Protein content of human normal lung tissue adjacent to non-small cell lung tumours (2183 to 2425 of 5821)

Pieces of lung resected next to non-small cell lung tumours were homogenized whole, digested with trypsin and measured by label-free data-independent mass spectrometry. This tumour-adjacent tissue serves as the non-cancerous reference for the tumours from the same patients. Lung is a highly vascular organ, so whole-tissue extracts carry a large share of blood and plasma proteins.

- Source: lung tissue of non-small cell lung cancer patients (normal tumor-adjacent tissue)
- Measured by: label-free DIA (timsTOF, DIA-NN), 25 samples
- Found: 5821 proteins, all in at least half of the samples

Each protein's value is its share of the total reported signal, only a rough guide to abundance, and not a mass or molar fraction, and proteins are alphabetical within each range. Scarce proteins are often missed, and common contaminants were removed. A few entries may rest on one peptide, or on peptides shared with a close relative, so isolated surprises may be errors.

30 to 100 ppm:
ABLIM1; ACAD8; ADSL; AGTRAP; AHCYL2; AIDA; ALDH18A1; ALDH5A1; ALPL; ANG; ANPEP; AP1S2; AP3M1; APOO; ARAP1; ARHGAP17; ARHGEF2; ARMC10; ATG7; ATP6V1D; AUH; BAG6.
BIN1/AMPH/BIN2; BPI; CARM1; CASK; CCDC22; CCDC6; CCN5; CD209; CD2AP; CD302; CDKN2AIP; CDS2; CEACAM5/CEACAM1/CEACAM8; CGN; CHID1; CHIT1; CHMP3; CMAS; COL6A5; COQ9; CPM; CPN2.
CPOX; CSDE1; CSNK1A1; CSNK2A1; CTSE; CTSL; CUL5; CYGB; CYP20A1; DDI2; DDX42; DENR; DERA; DMTN; DNAJC11; DNAJC9; DOCK2; DPYSL4; DSP; DTNB/DTNA; ECHDC3; ECM1.
EIF3M; EMC1; ENY2; EPCAM; EXOC2; EXOC8; FBXO7; FDXR; FECH; FKBP11; FN3KRP; GBA1; GFPT2/GFPT1; GIT2; GLB1; GMPR2; GMPS; GNG11; GNL1; HCLS1; HDHD3; HMBS.
HMOX1; HMOX2; HTATIP2; HTRA1; IGFBP7; IGKV3D-15; IGLV3-19; IL16; INF2; ITPR3; JCAD; KRAS; LBP; LLGL2; LNPK; LPCAT2; LRRC57; LSM2; MAPKAPK5; MAT2A; MAVS; MBOAT7.
MFGE8; MGLL; MMUT; MOXD1; MPDU1; MPP1; MPV17; MRI1; MTA2; MYCBP; NCALD; NCK2; NDUFA3; NDUFS6; NECAP2; NECTIN2; NEK9; NHLRC2; NMT1; NQO2; NRP1; NXN.
OAS2; OAS3; OSTC; OXCT1; PDCD5; PDHX; PFDN5; PFN2; PGP; PHPT1; PLAA; PLVAP; PLXNB2; PMPCA; PNPT1; PPIH; PPIL1; PPM1B; PPME1; PPP5C; PRCP; PRKAA1.
PRKCA; PRMT5; PRPF40A; PTGR2; PUF60; QNG1; QSOX1; RAB32; RABGGTA; RAI14; RANGAP1; RASIP1; RBM12; RBM14; RBM25; RCC2; RDH14; RELA; RGCC; RHEB; ROCK1; RPIA.
RPRD1B; RSL1D1; RUFY1; S100A3; SAP18; SART3; SDC1; SEC23B; SEC23IP; SERPINA7; SFTPD; SFXN1; SGSH; SGTA; SH3GLB2; SKIC8; SLC3A2; SMARCA2/SMARCA4; SMC3; SNRNP40; SNW1; SNX27.
SORBS2; SPAG9; SQSTM1; SRPRA; STAB1; STARD10; STAT2; STEAP4; STK10/SLK; STX4; SUN1; SUOX; SUPT16H; SYNJ2BP; SYNPO2; TBL2; TCIRG1; THBS3; THUMPD1; TIMM44; TIMM50; TMEM258.
TMEM63B; TNS3; TOP2A/TOP2B; TP53I11; TRIM21; TSFM; TTC1; TTLL12; TUBB2A; UACA; UBR4; UBTF; UCHL5; UPP1; USP7; VPS28; VPS45; WASL; WDFY1; WDR77; XPO7; YES1.
ZC3HAV1.